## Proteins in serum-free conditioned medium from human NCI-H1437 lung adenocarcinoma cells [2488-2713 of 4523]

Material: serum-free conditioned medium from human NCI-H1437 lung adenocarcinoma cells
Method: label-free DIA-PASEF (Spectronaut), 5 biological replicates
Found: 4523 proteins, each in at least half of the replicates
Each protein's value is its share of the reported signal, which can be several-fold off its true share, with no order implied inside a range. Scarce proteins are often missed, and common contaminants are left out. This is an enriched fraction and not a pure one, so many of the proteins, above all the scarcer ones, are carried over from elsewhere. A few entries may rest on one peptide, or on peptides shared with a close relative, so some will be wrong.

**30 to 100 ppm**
gene_name	protein	annotated_in
ABCF1	ATP-binding cassette sub-family F member 1	cytoplasm and nucleus
ABI2	Abl interactor 2	cytoplasm and nucleus
ACSS2	Acetyl-coenzyme A synthetase, cytoplasmic	cytoplasm and cytosol
AGO2	Protein argonaute-2	cytoplasm and p-body
ARG1	Arginase-1	cytoplasm and cytoplasmic granule
ASCC1	Activating signal cointegrator 1 complex subunit 1	nucleus
ATG4B	Cysteine protease ATG4B	cytoplasm and cytosol
ATP2A2	Sarcoplasmic/endoplasmic reticulum calcium ATPase 2	endoplasmic reticulum and sarcoplasmic reticulum membrane
ATP5F1E/ATP5F1EP2	ATP synthase F(1) complex subunit epsilon, mitochondrial	mitochondrion
B4GALNT3	Beta-1,4-N-acetylgalactosaminyltransferase 3	Golgi
BAX	Apoptosis regulator BAX	mitochondrion and cytoplasm
BCL2L13	Bcl-2-like protein 13	mitochondrion and nucleus
BIN1	Myc box-dependent-interacting protein 1	nucleus and cytoplasm
C11orf54	Ester hydrolase C11orf54	nucleus and cytoplasm
C1GALT1C1	C1GALT1-specific chaperone 1	membrane
C1orf122	Uncharacterized protein C1orf122	
CCDC12	Coiled-coil domain-containing protein 12	
CELSR1	Cadherin EGF LAG seven-pass G-type receptor 1	cell membrane
CHAC2	Glutathione-specific gamma-glutamylcyclotransferase 2	cytoplasm and cytosol
CILP2	Cartilage intermediate layer protein 2	secreted and extracellular space
CNOT3	CCR4-NOT transcription complex subunit 3	cytoplasm and nucleus
COPS6	COP9 signalosome complex subunit 6	nucleus and cytoplasm
CORO7	Coronin-7	Golgi and cytoplasmic vesicle
CPSF2	Cleavage and polyadenylation specificity factor subunit 2	nucleus
CRAT	Carnitine O-acetyltransferase	endoplasmic reticulum and peroxisome
CRLF2	Cytokine receptor-like factor 2	cell membrane and secreted
CSGALNACT1	Chondroitin sulfate N-acetylgalactosaminyltransferase 1	Golgi
CSTF3	Cleavage stimulation factor subunit 3	nucleus
DARS2	Aspartate--tRNA ligase, mitochondrial	mitochondrion
DDI2	Protein DDI1 homolog 2	cytoplasm and cytosol
DDX27	Probable ATP-dependent RNA helicase DDX27	nucleus and nucleolus
DKC1	H/ACA ribonucleoprotein complex subunit DKC1	nucleus and nucleolus
DLG3	Disks large homolog 3	
DNAAF10	Dynein axonemal assembly factor 10	dynein axonemal particle
DUSP23	Dual specificity protein phosphatase 23	cytoplasm and cytosol
EIF2B5	Translation initiation factor eIF2B subunit epsilon	cytoplasm and cytosol
ELAC2	Zinc phosphodiesterase ELAC protein 2	mitochondrion and nucleus
EMD	Emerin	nucleus
ERI3	ERI1 exoribonuclease 3	
FAM161A	Protein FAM161A	cytoplasm and cytoskeleton
FAM98A	Protein FAM98A	
FLOT2	Flotillin-2	cell membrane and membrane
GCN1	Stalled ribosome sensor GCN1	cytoplasm
GLUL	Glutamine synthetase	cytoplasm and cytosol
GMPPA	Mannose-1-phosphate guanylyltransferase regulatory subunit alpha	cytoplasm
GNE	Bifunctional UDP-N-acetylglucosamine 2-epimerase/N-acetylmannosamine kinase	cytoplasm and cytosol
GOLGB1	Golgin subfamily B member 1	Golgi
GOPC	Golgi-associated PDZ and coiled-coil motif-containing protein	cytoplasm and Golgi
GRWD1	Glutamate-rich WD repeat-containing protein 1	nucleus and nucleolus
HMGN5	High mobility group nucleosome-binding domain-containing protein 5	nucleus
HOXC10	Homeobox protein Hox-C10	nucleus
HS1BP3	HCLS1-binding protein 3	
HTATSF1	17S U2 SnRNP complex component HTATSF1	nucleus and chromosome
IFT25	Intraflagellar transport protein 25 homolog	cell projection and cilium
IMMT	MICOS complex subunit MIC60	mitochondrion
KDM1A	Lysine-specific histone demethylase 1A	nucleus and chromosome
MAPK14	Mitogen-activated protein kinase 14	cytoplasm and nucleus
MAPK9	Mitogen-activated protein kinase 9	cytoplasm and nucleus
MCEE	Methylmalonyl-CoA epimerase, mitochondrial	mitochondrion
MGAT2	Alpha-1,6-mannosyl-glycoprotein 2-beta-N-acetylglucosaminyltransferase	Golgi
MID1	E3 ubiquitin-protein ligase Midline-1	cytoplasm and cytoskeleton
MTHFD1L	Monofunctional C1-tetrahydrofolate synthase, mitochondrial	mitochondrion
NAPG	Gamma-soluble NSF attachment protein	membrane and Golgi
NES	Nestin	
NUBP1	Cytosolic Fe-S cluster assembly factor NUBP1	cytoplasm and nucleus
NUDT16	U8 snoRNA-decapping enzyme	nucleus and nucleoplasm
NUMA1	Nuclear mitotic apparatus protein 1	nucleus and nucleoplasm
PAK1IP1	p21-activated protein kinase-interacting protein 1	nucleus and nucleolus
PAPOLA	Poly(A) polymerase alpha	cytoplasm and nucleus
PEX19	Peroxisomal biogenesis factor 19	cytoplasm and peroxisome
PHAX	Phosphorylated adapter RNA export protein	nucleus and nucleoplasm
PI4K2A	Phosphatidylinositol 4-kinase type 2-alpha	Golgi and membrane raft
PLA2G10	Group 10 secretory phospholipase A2	secreted and lysosome
PLEKHM1	Pleckstrin homology domain-containing family M member 1	autolysosome membrane and endosome membrane
PLRG1	Pleiotropic regulator 1	nucleus
POLDIP2	Polymerase delta-interacting protein 2	mitochondrion and nucleus
POMP	Proteasome maturation protein	cytoplasm and cytosol
PPP2R5D	Serine/threonine-protein phosphatase 2A 56 kDa regulatory subunit delta isoform	cytoplasm and nucleus
PPP2R5E	Serine/threonine-protein phosphatase 2A 56 kDa regulatory subunit epsilon isoform	cytoplasm
PPP4R3B	Serine/threonine-protein phosphatase 4 regulatory subunit 3B	cytoplasm and cytoskeleton
PPT2	Lysosomal thioesterase PPT2	lysosome
PREPL	Prolyl endopeptidase-like	cytoplasm and cytosol
PRKAB1	5'-AMP-activated protein kinase subunit beta-1	
PRPSAP1	Phosphoribosyl pyrophosphate synthase-associated protein 1	
PRRC2A	Protein PRRC2A	cytoplasm and nucleus
PSG3	Pregnancy-specific beta-1-glycoprotein 3	secreted
PSMG3	Proteasome assembly chaperone 3	
RBBP9	Serine hydrolase RBBP9	
RBKS	Ribokinase	cytoplasm and nucleus
RCOR1	REST corepressor 1	nucleus
RPL37A	Large ribosomal subunit protein eL43	cytoplasm
RPLP1	Large ribosomal subunit protein P1	
RPN1	Dolichyl-diphosphooligosaccharide--protein glycosyltransferase subunit 1	endoplasmic reticulum and melanosome
RPS24	Small ribosomal subunit protein eS24	cytoplasm and nucleus
RPUSD2	Pseudouridylate synthase RPUSD2	
SCFD1	Sec1 family domain-containing protein 1	cytoplasm and endoplasmic reticulum
SCUBE1	Signal peptide, CUB and EGF-like domain-containing protein 1	secreted and cell membrane
SEC16A	Protein transport protein Sec16A	endoplasmic reticulum and Golgi
SHMT1	Serine hydroxymethyltransferase, cytosolic	cytoplasm
SLC35B2	Adenosine 3'-phospho 5'-phosphosulfate transporter 1	Golgi
SNAPIN	SNARE-associated protein Snapin	membrane and cytoplasm
SNX5	Sorting nexin-5	endosome and early endosome
SNX9	Sorting nexin-9	cytoplasmic vesicle membrane and cell membrane
SPARC	SPARC	secreted and extracellular space
SPDL1	Protein Spindly	cytoplasm and cytoskeleton
SPOCK2	Testican-2	secreted and extracellular space
ST6GAL1	Beta-galactoside alpha-2,6-sialyltransferase 1	Golgi and secreted
SWAP70	Switch-associated protein 70	cytoplasm and cell membrane
TBCE	Tubulin-specific chaperone E	cytoplasm and cytoskeleton
TCOF1	Treacle protein	nucleus and nucleolus
THG1L	Probable tRNA(His) guanylyltransferase	cytoplasm and mitochondrion
TOLLIP	Toll-interacting protein	cytoplasm and endosome
TOMM34	Mitochondrial import receptor subunit TOM34	cytoplasm and mitochondrion
TOMM70	Mitochondrial import receptor subunit TOM70	mitochondrion
TOP2A	DNA topoisomerase 2-alpha	cytoplasm and nucleus
UBAP2	Ubiquitin-associated protein 2	nucleus and chromosome
UBE2H	Ubiquitin-conjugating enzyme E2 H	
UBL5	Ubiquitin-like protein 5	cytoplasm and nucleus
UBQLN4	Ubiquilin-4	nucleus and cytoplasm
UBR4	E3 ubiquitin-protein ligase UBR4	cytoplasm and cytoskeleton
UQCR10	Cytochrome b-c1 complex subunit 9	mitochondrion
VAMP2	Vesicle-associated membrane protein 2	cytoplasmic vesicle and secretory vesicle
VAMP8	Vesicle-associated membrane protein 8	lysosome and early endosome membrane
VPS4B	Vacuolar protein sorting-associated protein 4B	late endosome membrane
WIPF1	WAS/WASL-interacting protein family member 1	cytoplasmic vesicle and cytoplasm
WRAP53	Telomerase Cajal body protein 1	nucleus and cajal body
ZBTB8OS	Protein archease	
ZC3HAV1	Zinc finger CCCH-type antiviral protein 1	cytoplasm and nucleus

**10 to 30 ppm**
gene	protein_name	annotated_in
AAR2	Protein AAR2 homolog	
ABCC1	Multidrug resistance-associated protein 1	cell membrane and basolateral cell membrane
ABHD10	Palmitoyl-protein thioesterase ABHD10, mitochondrial	mitochondrion
ADAMTS13	A disintegrin and metalloproteinase with thrombospondin motifs 13	secreted
ADAMTSL4	ADAMTS-like protein 4	secreted and extracellular space
AKAP13	A-kinase anchor protein 13	cytoplasm and cytosol
ARL2BP	ADP-ribosylation factor-like protein 2-binding protein	cytoplasm and mitochondrion
ATG3	Ubiquitin-like-conjugating enzyme ATG3	cytoplasm
ATP5F1C	ATP synthase F(1) complex subunit gamma, mitochondrial	mitochondrion
ATP5PF	ATP synthase peripheral stalk subunit F6, mitochondrial	mitochondrion
BABAM2	BRISC and BRCA1-A complex member 2	cytoplasm and nucleus
BAIAP2L1	BAR/IMD domain-containing adapter protein 2-like 1	cytoplasm and cytoskeleton
C2orf76	UPF0538 protein C2orf76	
CAV1	Caveolin-1	Golgi and cell membrane
CCAR2	Cell cycle and apoptosis regulator protein 2	nucleus and cytoplasm
CFAP58	Cilia- and flagella-associated protein 58	cell projection and cilium
CFB	Complement factor B	secreted and cell surface
CHERP	Calcium homeostasis endoplasmic reticulum protein	cytoplasm and perinuclear region
COG5	Conserved oligomeric Golgi complex subunit 5	cytoplasm and cytosol
CRTAP	Cartilage-associated protein	secreted and extracellular space
CUL4A	Cullin-4A	
DNAH12	Dynein axonemal heavy chain 12	cytoplasm and cytoskeleton
DNAJC10	DnaJ homolog subfamily C member 10	endoplasmic reticulum
DOCK7	Dedicator of cytokinesis protein 7	cell projection and axon
DRG2	Developmentally-regulated GTP-binding protein 2	nucleus and cytoplasm
DUSP3	Dual specificity protein phosphatase 3	nucleus and cytoplasm
EIF2AK2	Interferon-induced, double-stranded RNA-activated protein kinase	cytoplasm and nucleus
ELP3	Elongator complex protein 3	cytoplasm and nucleus
FHOD1	FH1/FH2 domain-containing protein 1	cytoplasm and cytoskeleton
FIS1	Mitochondrial fission 1 protein	mitochondrion and peroxisome
FJX1	Four-jointed box protein 1	secreted
FLVCR1	Choline/ethanolamine transporter FLVCR1	cell membrane and mitochondrion
GLYR1	Cytokine-like nuclear factor N-PAC	nucleus and chromosome
GPD1L	Glycerol-3-phosphate dehydrogenase 1-like protein	cytoplasm
GSK3A	Glycogen synthase kinase-3 alpha	
HDAC1	Histone deacetylase 1	nucleus
HDDC2	5'-deoxynucleotidase HDDC2	
HIF1AN	Hypoxia-inducible factor 1-alpha inhibitor	nucleus and cytoplasm
HMGN1	Non-histone chromosomal protein HMG-14	nucleus and cytoplasm
HNRNPUL1	Heterogeneous nuclear ribonucleoprotein U-like protein 1	nucleus
HSPB8	Heat shock protein beta-8	cytoplasm and nucleus
IGFBP6	Insulin-like growth factor-binding protein 6	secreted
ILK	Scaffold protein ILK	cell junction and focal adhesion
IRF2BP2	Interferon regulatory factor 2-binding protein 2	cytoplasm and nucleus
JAG1	Protein jagged-1	membrane and cell membrane
KIF2C	Kinesin-like protein KIF2C	cytoplasm and cytoskeleton
LAMP2	Lysosome-associated membrane glycoprotein 2	lysosome and endosome membrane
LZIC	Protein LZIC	
MANEA	Glycoprotein endo-alpha-1,2-mannosidase	Golgi
MAPRE3	Microtubule-associated protein RP/EB family member 3	cytoplasm and cytoskeleton
MEPCE	7SK snRNA methylphosphate capping enzyme	nucleus
MICAL3	[F-actin]-monooxygenase MICAL3	cytoplasm and cell cortex
MIPEP	Mitochondrial intermediate peptidase	mitochondrion
MMAB	Corrinoid adenosyltransferase MMAB	mitochondrion
MORC4	MORC family CW-type zinc finger protein 4	nucleus
MRPL43	Large ribosomal subunit protein mL43	mitochondrion
MSH2	DNA mismatch repair protein Msh2	nucleus and chromosome
MST1R	Macrophage-stimulating protein receptor	membrane
MZT2B/MZT2A	Mitotic-spindle organizing protein 2B	cytoplasm and cytoskeleton
NUDCD3	NudC domain-containing protein 3	
NUP155	Nuclear pore complex protein Nup155	nucleus and nuclear pore complex
OGFOD1	Prolyl 3-hydroxylase OGFOD1	cytoplasm and nucleus
OPA1	Dynamin-like GTPase OPA1, mitochondrial	mitochondrion
OSGEP	tRNA N6-adenosine threonylcarbamoyltransferase	cytoplasm and nucleus
OTULIN	Ubiquitin thioesterase otulin	cytoplasm
P4HA2	Prolyl 4-hydroxylase subunit alpha-2	endoplasmic reticulum
PDLIM7	PDZ and LIM domain protein 7	cytoplasm and cytoskeleton
PHB1	Prohibitin 1	mitochondrion and nucleus
PHLDB2	Pleckstrin homology-like domain family B member 2	cytoplasm and cell cortex
PKP3	Plakophilin-3	nucleus and cell junction
POLR2E	DNA-directed RNA polymerases I, II, and III subunit RPABC1	nucleus and nucleolus
PRKAG1	5'-AMP-activated protein kinase subunit gamma-1	
PTPN12	Tyrosine-protein phosphatase non-receptor type 12	cytoplasm and cell junction
PUS1	Pseudouridylate synthase 1 homolog	mitochondrion and nucleus
RAB14	Ras-related protein Rab-14	recycling endosome and early endosome membrane
SEPTIN10	Septin-10	cytoplasm and cytoskeleton
SLC44A2	Choline transporter-like protein 2	cell membrane and mitochondrion
SLC4A7	Sodium bicarbonate cotransporter 3	basolateral cell membrane and apical cell membrane
SMARCA5	SWI/SNF-related matrix-associated actin-dependent regulator of chromatin subfamily A member 5	nucleus and chromosome
SNRPC	U1 small nuclear ribonucleoprotein C	nucleus
SRSF5	Serine/arginine-rich splicing factor 5	nucleus
STAM2	Signal transducing adapter molecule 2	cytoplasm and early endosome membrane
STX4	Syntaxin-4	cell membrane and cell projection
TOR1A	Torsin-1A	endoplasmic reticulum and nucleus
TP53BP1	TP53-binding protein 1	nucleus and chromosome
TRIP4	Activating signal cointegrator 1	nucleus and cytoplasm
TSR1	Pre-rRNA-processing protein TSR1 homolog	nucleus and nucleolus
TXNDC15	Thioredoxin domain-containing protein 15	cell projection and cilium membrane
UBE3A	Ubiquitin-protein ligase E3A	cytoplasm and nucleus
UBE4A	Ubiquitin conjugation factor E4 A	cytoplasm
UROD	Uroporphyrinogen decarboxylase	cytoplasm and cytosol
VASP	Vasodilator-stimulated phosphoprotein	cytoplasm and cytoskeleton
WDR33	pre-mRNA 3' end processing protein WDR33	nucleus
WDR48	WD repeat-containing protein 48	nucleus and cytoplasm
WNK1	Serine/threonine-protein kinase WNK1	cytoplasm and nucleus
XRN2	5'-3' exoribonuclease 2	nucleus and nucleolus
YTHDF3	YTH domain-containing family protein 3	cytoplasm and cytosol
ZNF660	Zinc finger protein 660	nucleus